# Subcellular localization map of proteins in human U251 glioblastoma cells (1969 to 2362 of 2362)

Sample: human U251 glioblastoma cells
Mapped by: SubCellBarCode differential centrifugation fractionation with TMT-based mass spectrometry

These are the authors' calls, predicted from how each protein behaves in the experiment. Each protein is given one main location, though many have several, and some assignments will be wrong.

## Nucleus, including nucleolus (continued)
RBM34 – RNA-binding protein 34
RBM45 – RNA-binding protein 45
RBMX – RNA-binding motif protein, X chromosome
RBMXL1 – RNA binding motif protein, X-linked-like-1
RCL1 – RNA 3'-terminal phosphate cyclase-like protein
REV3L – DNA polymerase zeta catalytic subunit
REXO4 – RNA exonuclease 4
RNF6 – E3 ubiquitin-protein ligase RNF6
RNPS1 – RNA-binding protein with serine-rich domain 1
RPF1 – Ribosome production factor 1
RPF2 – Ribosome production factor 2 homolog
RPL7L1 – Ribosomal protein uL30-like
RPS19BP1 – Active regulator of SIRT1
RRP1 – Ribosomal RNA processing protein 1 homolog A
RRP12 – RRP12-like protein
RRP15 – RRP15-like protein
RRP1B – Ribosomal RNA processing protein 1 homolog B
RRP36 – Ribosomal RNA processing protein 36 homolog
RRP7A – Ribosomal RNA-processing protein 7 homolog A
RRP8 – Ribosomal RNA-processing protein 8
RRS1 – Ribosome biogenesis regulatory protein homolog
RSF1 – Remodeling and spacing factor 1
RSL1D1 – Ribosomal L1 domain-containing protein 1
RSL24D1 – Probable ribosome biogenesis protein RLP24
SAFB – Scaffold attachment factor B1
SAFB2 – Scaffold attachment factor B2
SAP18 – Histone deacetylase complex subunit SAP18
SCAF1 – Splicing factor, arginine/serine-rich 19
SENP3 – Sentrin-specific protease 3
SLTM – SAFB-like transcription modulator
SMARCA1 – SWI/SNF-related matrix-associated actin-dependent regulator of chromatin subfamily A member 1
SMARCA5 – SWI/SNF-related matrix-associated actin-dependent regulator of chromatin subfamily A member 5
SMPD4 – Sphingomyelin phosphodiesterase 4
SON – Protein SON
SPEN – Msx2-interacting protein
SPOP – Speckle-type POZ protein
SRSF10 – Serine/arginine-rich splicing factor 10
SRSF9 – Serine/arginine-rich splicing factor 9
STRBP – Spermatid perinuclear RNA-binding protein	UniProt's location: cytoplasm
SUGP2 – SURP and G-patch domain-containing protein 2
SUN1 – SUN domain-containing protein 1
SUN2 – SUN domain-containing protein 2
SURF6 – Surfeit locus protein 6
SUV39H1 – Histone-lysine N-methyltransferase SUV39H1
SUV39H2 – Histone-lysine N-methyltransferase SUV39H2
SYNE1 – Nesprin-1
SYNE2 – Nesprin-2
SYNE3 – Nesprin-3
TBL3 – Transducin beta-like protein 3
TEX10 – Testis-expressed protein 10
TFAP2C – Transcription factor AP-2 gamma
TIGD2 – Tigger transposable element-derived protein 2
TMEM201 – Transmembrane protein 201
TMEM209 – Transmembrane protein 209
TOP2A – DNA topoisomerase 2-alpha
TOP2B – DNA topoisomerase 2-beta
TOR1AIP1 – Torsin-1A-interacting protein 1
TRA2A – Transformer-2 protein homolog alpha
TRA2B – Transformer-2 protein homolog beta
TTF1 – Transcription termination factor 1
UBN1 – Ubinuclein-1
URB1 – Nucleolar pre-ribosomal-associated protein 1
URB2 – Unhealthy ribosome biogenesis protein 2 homolog
USP36 – Ubiquitin carboxyl-terminal hydrolase 36
USP42 – Ubiquitin carboxyl-terminal hydrolase 42
UTP14A – U3 small nucleolar RNA-associated protein 14 homolog A
UTP15 – U3 small nucleolar RNA-associated protein 15 homolog
UTP18 – U3 small nucleolar RNA-associated protein 18 homolog
UTP20 – Small subunit processome component 20 homolog
UTP3 – Something about silencing protein 10
UTP6 – U3 small nucleolar RNA-associated protein 6 homolog
WDR18 – WD repeat-containing protein 18
WDR3 – WD repeat-containing protein 3
WDR36 – WD repeat-containing protein 36
WDR43 – WD repeat-containing protein 43
WDR46 – WD repeat-containing protein 46
WDR74 – WD repeat-containing protein 74
WDR75 – WD repeat-containing protein 75
ZBTB38 – Zinc finger and BTB domain-containing protein 38
ZC3H11A – Zinc finger CCCH domain-containing protein 11A
ZCCHC10 – Zinc finger CCHC domain-containing protein 10
ZCCHC7 – Zinc finger CCHC domain-containing protein 7
ZFP62 – Zinc finger protein 62 homolog
ZFR – Zinc finger RNA-binding protein
ZFX – Zinc finger X-chromosomal protein
ZMYND11 – Zinc finger MYND domain-containing protein 11
ZNF236 – Zinc finger protein 236
ZNF280C – Zinc finger protein 280C
ZNF292 – Zinc finger protein 292
ZNF326 – DBIRD complex subunit ZNF326
ZNF397 – Zinc finger protein 397
ZNF512 – Zinc finger protein 512
ZNF646 – Zinc finger protein 646
ZNF800 – Zinc finger protein 800

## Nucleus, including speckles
ADNP2 – Activity-dependent neuroprotector homeobox protein 2
AKAP8 – A-kinase anchor protein 8
ATF2 – Cyclic AMP-dependent transcription factor ATF-2
ATRX – Transcriptional regulator ATRX
BCOR – BCL-6 corepressor
BNC2 – Zinc finger protein basonuclin-2
BPTF – Nucleosome-remodeling factor subunit BPTF
BRD2 – Bromodomain-containing protein 2
C5orf24 – UPF0461 protein C5orf24
CABIN1 – Calcineurin-binding protein cabin-1
CBX1 – Chromobox protein homolog 1
CBX5 – Chromobox protein homolog 5
CCDC71L – Coiled-coil domain-containing protein 71L
CDCA5 – Sororin
CDYL – Chromodomain Y-like protein
CEBPB – CCAAT/enhancer-binding protein beta
CEBPG – CCAAT/enhancer-binding protein gamma
CENPF – Centromere protein F
CHAF1A – Chromatin assembly factor 1 subunit A
CHAF1B – Chromatin assembly factor 1 subunit B
CHAMP1 – Chromosome alignment-maintaining phosphoprotein 1
CHERP – Calcium homeostasis endoplasmic reticulum protein	UniProt's location: cytoplasm and perinuclear region
CPSF1 – Cleavage and polyadenylation specificity factor subunit 1
CPSF2 – Cleavage and polyadenylation specificity factor subunit 2
CREB5 – Cyclic AMP-responsive element-binding protein 5
CSTF3 – Cleavage stimulation factor subunit 3
CWC25 – Pre-mRNA-splicing factor CWC25 homolog
DDX39A – ATP-dependent RNA helicase DDX39A
DDX39B – Spliceosome RNA helicase DDX39B
DDX49 – Probable ATP-dependent RNA helicase DDX49
DEDD – Death effector domain-containing protein
EHMT1 – Histone-lysine N-methyltransferase EHMT1
EHMT2 – Histone-lysine N-methyltransferase EHMT2
FOSB – Protein FosB
FUBP3 – Far upstream element-binding protein 3
HCFC2 – Host cell factor 2
HELLS – Lymphoid-specific helicase
HLTF – Helicase-like transcription factor
HMG20A – High mobility group protein 20A
HMGA1 – High mobility group protein HMG-I/HMG-Y
HMGA2 – High mobility group protein HMGI-C
HMGN1 – Non-histone chromosomal protein HMG-14
HMGN2 – Non-histone chromosomal protein HMG-17
HMGN3 – High mobility group nucleosome-binding domain-containing protein 3
HNRNPH1 – Heterogeneous nuclear ribonucleoprotein H
IK – Protein Red
ING5 – Inhibitor of growth protein 5
JADE1 – Protein Jade-1
JUN – Transcription factor Jun
JUNB – Transcription factor JunB
KAT7 – Histone acetyltransferase KAT7
KCTD18 – BTB/POZ domain-containing protein KCTD18
KDM2A – Lysine-specific demethylase 2A
KDM5A – Lysine-specific demethylase 5A
KDM5B – Lysine-specific demethylase 5B
KHDRBS3 – KH domain-containing, RNA-binding, signal transduction-associated protein 3
KIF20A – Kinesin-like protein KIF20A	UniProt's location: Golgi and cytoplasm
KIF22 – Kinesin-like protein KIF22
LCOR – Ligand-dependent corepressor
LMNA – Prelamin-A/C
LRIF1 – Ligand-dependent nuclear receptor-interacting factor 1
MAFG – Transcription factor MafG
MAU2 – MAU2 chromatid cohesion factor homolog
MDC1 – Mediator of DNA damage checkpoint protein 1
MEAF6 – Chromatin modification-related protein MEAF6
MFAP1 – Microfibrillar-associated protein 1
MGA – MAX gene-associated protein
MLLT10 – Protein AF-10
MPHOSPH8 – M-phase phosphoprotein 8
MTA1 – Metastasis-associated protein MTA1
NCOA5 – Nuclear receptor coactivator 5
NFIL3 – Nuclear factor interleukin-3-regulated protein
NFIX – Nuclear factor 1 X-type
NIPBL – Nipped-B-like protein
NKTR – NK-tumor recognition protein	UniProt's location: cell membrane
NSMCE1 – Non-structural maintenance of chromosomes element 1 homolog
NSMCE2 – E3 SUMO-protein ligase NSE2
NSMCE4A – Non-structural maintenance of chromosomes element 4 homolog A
NUP153 – Nuclear pore complex protein Nup153
NUP50 – Nuclear pore complex protein Nup50
NUP54 – Nucleoporin p54
PARN – Poly(A)-specific ribonuclease PARN
PAX6 – Paired box protein Pax-6
PAXBP1 – PAX3- and PAX7-binding protein 1
PDS5B – Sister chromatid cohesion protein PDS5 homolog B
PHF1 – PHD finger protein 1
PHF20L1 – PHD finger protein 20-like protein 1
PHF3 – PHD finger protein 3
PHRF1 – PHD and RING finger domain-containing protein 1
POGZ – Pogo transposable element with ZNF domain
POLR2A – DNA-directed RNA polymerase II subunit RPB1
PPM1D – Protein phosphatase 1D
PSIP1 – PC4 and SFRS1-interacting protein
RAD18 – E3 ubiquitin-protein ligase RAD18
RAD21 – Double-strand-break repair protein rad21 homolog
RAE1 – mRNA export factor RAE1
RANBP2 – E3 SUMO-protein ligase RanBP2
RBM12B – RNA-binding protein 12B
RBM15 – RNA-binding protein 15
RCC1 – Regulator of chromosome condensation
RGPD3 – RanBP2-like and GRIP domain-containing protein 3
RIF1 – Telomere-associated protein RIF1
RNF169 – E3 ubiquitin-protein ligase RNF169
RPRD2 – Regulation of nuclear pre-mRNA domain-containing protein 2
RRP9 – U3 small nucleolar RNA-interacting protein 2
SAMD1 – Sterile alpha motif domain-containing protein 1
SCAF11 – Protein SCAF11
SENP7 – Sentrin-specific protease 7	UniProt's location: cytoplasm
SETD2 – Histone-lysine N-methyltransferase SETD2
SETD5 – Histone-lysine N-methyltransferase SETD5
SIMC1 – SUMO-interacting motif-containing protein 1
SMARCA4 – SWI/SNF-related matrix-associated actin-dependent regulator of chromatin subfamily A member 4
SMC1A – Structural maintenance of chromosomes protein 1A
SMC5 – Structural maintenance of chromosomes protein 5
SMC6 – Structural maintenance of chromosomes protein 6
SMU1 – WD40 repeat-containing protein SMU1
SNIP1 – Smad nuclear-interacting protein 1
SRCAP – Helicase SRCAP
SRFBP1 – Serum response factor-binding protein 1	UniProt's location: cytoplasm and perinuclear region
STAG1 – Cohesin subunit SA-1
STAG2 – Cohesin subunit SA-2
SYF2 – Pre-mRNA-splicing factor SYF2
SYMPK – Symplekin
TARDBP – TAR DNA-binding protein 43
TBP – TATA-box-binding protein
TEAD1 – Transcriptional enhancer factor TEF-1
TERF1 – Telomeric repeat-binding factor 1
TINF2 – TERF1-interacting nuclear factor 2
TMPO – Lamina-associated polypeptide 2, isoforms beta/gamma
TRIM39 – E3 ubiquitin-protein ligase TRIM39
TTC14 – Tetratricopeptide repeat protein 14
USPL1 – SUMO-specific isopeptidase USPL1
WDR33 – pre-mRNA 3' end processing protein WDR33
WDR89 – WD repeat-containing protein 89
WIZ – Protein Wiz
WTAP – Pre-mRNA-splicing regulator WTAP
YLPM1 – YLP motif-containing protein 1
ZBTB33 – Transcriptional regulator Kaiso
ZC3H13 – Zinc finger CCCH domain-containing protein 13
ZC3H18 – Zinc finger CCCH domain-containing protein 18
ZFHX3 – Zinc finger homeobox protein 3
ZMAT2 – Zinc finger matrin-type protein 2
ZMYM3 – Zinc finger MYM-type protein 3
ZMYM4 – Zinc finger MYM-type protein 4
ZNF148 – Zinc finger protein 148
ZNF280D – Zinc finger protein 280D
ZNF384 – Zinc finger protein 384
ZNF638 – Zinc finger protein 638
ZNF740 – Zinc finger protein 740

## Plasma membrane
ABCB1 – ATP-dependent translocase ABCB1
ABCC1 – Multidrug resistance-associated protein 1
ABCC4 – ATP-binding cassette sub-family C member 4
ADCY3 – Adenylate cyclase type 3
ADCY6 – Adenylate cyclase type 6
ADCY9 – Adenylate cyclase type 9
AKAP5 – A-kinase anchor protein 5
ALCAM – CD166 antigen
ALDH3B1 – Aldehyde dehydrogenase family 3 member B1
ALG14 – UDP-N-acetylglucosamine transferase subunit ALG14	UniProt's location: endoplasmic reticulum
ANTXR1 – Anthrax toxin receptor 1
ARL15 – ADP-ribosylation factor-like protein 15
ATP1A1 – Sodium/potassium-transporting ATPase subunit alpha-1
ATP1A2 – Sodium/potassium-transporting ATPase subunit alpha-2
ATP1A3 – Sodium/potassium-transporting ATPase subunit alpha-3
ATP1B1 – Sodium/potassium-transporting ATPase subunit beta-1
ATP1B3 – Sodium/potassium-transporting ATPase subunit beta-3
ATP2B1 – Plasma membrane calcium-transporting ATPase 1
ATP2B4 – Plasma membrane calcium-transporting ATPase 4
AXL – Tyrosine-protein kinase receptor UFO
BBC3 – Bcl-2-binding component 3, isoforms 1/2	UniProt's location: mitochondrion
BMP2K – BMP-2-inducible protein kinase	UniProt's location: nucleus
BRI3BP – BRI3-binding protein	UniProt's location: mitochondrion
BSG – Basigin
C1orf159 – Uncharacterized protein C1orf159
CADM4 – Cell adhesion molecule 4
CAPN5 – Calpain-5
CASK – Peripheral plasma membrane protein CASK
CAV1 – Caveolin-1
CCNYL1 – Cyclin-Y-like protein 1
CD276 – CD276 antigen
CD44 – CD44 antigen
CD46 – Membrane cofactor protein	UniProt's location: cytoplasmic vesicle and secretory vesicle
CD47 – Leukocyte surface antigen CD47
CD58 – Lymphocyte function-associated antigen 3
CDH2 – Cadherin-2
CIB1 – Calcium and integrin-binding protein 1
CLMP – CXADR-like membrane protein
CNEP1R1 – Nuclear envelope phosphatase-regulatory subunit 1	UniProt's location: nucleus and cytoplasm
CNNM2 – Metal transporter CNNM2
CNNM4 – Metal transporter CNNM4
CPT1A – Carnitine O-palmitoyltransferase 1, liver isoform	UniProt's location: mitochondrion
CTDNEP1 – CTD nuclear envelope phosphatase 1	UniProt's location: endoplasmic reticulum and nucleus
CTNNB1 – Catenin beta-1
CTNND1 – Catenin delta-1
DAAM1 – Disheveled-associated activator of morphogenesis 1	UniProt's location: cytoplasm and cytoskeleton
DAD1 – Dolichyl-diphosphooligosaccharide--protein glycosyltransferase subunit DAD1	UniProt's location: endoplasmic reticulum
DEF6 – Differentially expressed in FDCP 6 homolog
EEPD1 – Endonuclease/exonuclease/phosphatase family domain-containing protein 1
EFR3A – Protein EFR3 homolog A
EMD – Emerin	UniProt's location: nucleus
EPB41L5 – Band 4.1-like protein 5
EPHA2 – Ephrin type-A receptor 2
EPHA3 – Ephrin type-A receptor 3
EPHB4 – Ephrin type-B receptor 4
ERBB2 – Receptor tyrosine-protein kinase erbB-2
FAM171A1 – Protein FAM171A1
FARP1 – FERM, ARHGEF and pleckstrin domain-containing protein 1
FAS – Tumor necrosis factor receptor superfamily member 6
FLVCR1 – Choline/ethanolamine transporter FLVCR1
FMNL2 – Formin-like protein 2	UniProt's location: cytoplasm
FYN – Tyrosine-protein kinase Fyn
GNA11 – Guanine nucleotide-binding protein subunit alpha-11
GNA13 – Guanine nucleotide-binding protein subunit alpha-13
GNAQ – Guanine nucleotide-binding protein G(q) subunit alpha
GNB1 – Guanine nucleotide-binding protein G(I)/G(S)/G(T) subunit beta-1
GNB2 – Guanine nucleotide-binding protein G(I)/G(S)/G(T) subunit beta-2
GOLGA7 – Golgin subfamily A member 7	UniProt's location: Golgi
HRAS – GTPase HRas
INPP5A – Inositol polyphosphate-5-phosphatase A
INSR – Insulin receptor
ITGA1 – Integrin alpha-1
ITPRIP – Inositol 1,4,5-trisphosphate receptor-interacting protein
JAK1 – Tyrosine-protein kinase JAK1	UniProt's location: endomembrane system
JAM3 – Junctional adhesion molecule C
JUP – Junction plakoglobin
L1CAM – Neural cell adhesion molecule L1
LRP6 – Low-density lipoprotein receptor-related protein 6
LRRC8A – Volume-regulated anion channel subunit LRRC8A
LRRC8B – Volume-regulated anion channel subunit LRRC8B
LRRC8C – Volume-regulated anion channel subunit LRRC8C
LRRC8E – Volume-regulated anion channel subunit LRRC8E
MBLAC2 – Acyl-coenzyme A thioesterase MBLAC2
MCAM – Cell surface glycoprotein MUC18
MDFIC – MyoD family inhibitor domain-containing protein
MPC2 – Mitochondrial pyruvate carrier 2	UniProt's location: mitochondrion
MPV17L2 – Mpv17-like protein 2
MPZL1 – Myelin protein zero-like protein 1
MYO1B – Unconventional myosin-Ib
MYO1C – Unconventional myosin-Ic	UniProt's location: cytoplasm and nucleus
NCAM1 – Neural cell adhesion molecule 1
NDC1 – Nucleoporin NDC1	UniProt's location: nucleus and nuclear pore complex
NPTN – Neuroplastin
OCLN – Occludin
PAG1 – Phosphoprotein associated with glycosphingolipid-enriched microdomains 1
PANX1 – Pannexin-1
PDE8A – High affinity cAMP-specific and IBMX-insensitive 3',5'-cyclic phosphodiesterase 8A
PI4KA – Phosphatidylinositol 4-kinase alpha
PIP5K1A – Phosphatidylinositol 4-phosphate 5-kinase type-1 alpha
PKP2 – Plakophilin-2
PRNP – Major prion protein
PTK7 – Inactive tyrosine-protein kinase 7
PTPRA – Receptor-type tyrosine-protein phosphatase alpha
PTPRG – Receptor-type tyrosine-protein phosphatase gamma
PVR – Poliovirus receptor
RAB24 – Ras-related protein Rab-24	UniProt's location: cytoplasm and cytosol
RALA – Ras-related protein Ral-A
RAP2C – Ras-related protein Rap-2c	UniProt's location: cytoplasm and recycling endosome membrane
RELL1 – RELT-like protein 1
RFTN1 – Raftlin
RHBDF2 – Inactive rhomboid protein 2
RHOBTB3 – Rho-related BTB domain-containing protein 3	UniProt's location: Golgi
RSPRY1 – RING finger and SPRY domain-containing protein 1
SCCPDH – Saccharopine dehydrogenase-like oxidoreductase
SERPINE2 – Glia-derived nexin
SH3BP4 – SH3 domain-binding protein 4
SLC12A2 – Solute carrier family 12 member 2
SLC16A1 – Monocarboxylate transporter 1
SLC16A10 – Monocarboxylate transporter 10
SLC16A3 – Monocarboxylate transporter 4
SLC1A4 – Neutral amino acid transporter A
SLC1A5 – Neutral amino acid transporter B(0)
SLC26A2 – Sulfate transporter
SLC29A1 – Equilibrative nucleoside transporter 1
SLC2A1 – Solute carrier family 2, facilitated glucose transporter member 1
SLC2A3 – Solute carrier family 2, facilitated glucose transporter member 3
SLC30A1 – Proton-coupled zinc antiporter SLC30A1
SLC3A2 – Amino acid transporter heavy chain SLC3A2
SLC43A1 – Large neutral amino acids transporter small subunit 3
SLC47A1 – Multidrug and toxin extrusion protein 1
SLC4A7 – Sodium bicarbonate cotransporter 3
SLC6A9 – Sodium- and chloride-dependent glycine transporter 1
SLC7A11 – Cystine/glutamate transporter
SLC7A5 – Large neutral amino acids transporter small subunit 1
SLC7A6 – Y+L amino acid transporter 2
SNAP23 – Synaptosomal-associated protein 23
STX2 – Syntaxin-2
STX4 – Syntaxin-4
STXBP3 – Syntaxin-binding protein 3
SVIP – Small VCP/p97-interacting protein
TMEM214 – Transmembrane protein 214	UniProt's location: endoplasmic reticulum
TMEM237 – Transmembrane protein 237
TMEM51 – Transmembrane protein 51
TMX4 – Thioredoxin-related transmembrane protein 4	UniProt's location: nucleus and endoplasmic reticulum
TRIM13 – E3 ubiquitin-protein ligase TRIM13	UniProt's location: endoplasmic reticulum
TTC7A – Tetratricopeptide repeat protein 7A
ULBP2 – UL16-binding protein 2
VANGL1 – Vang-like protein 1
YES1 – Tyrosine-protein kinase Yes
ZDHHC18 – Palmitoyltransferase ZDHHC18	UniProt's location: Golgi
ZDHHC5 – Palmitoyltransferase ZDHHC5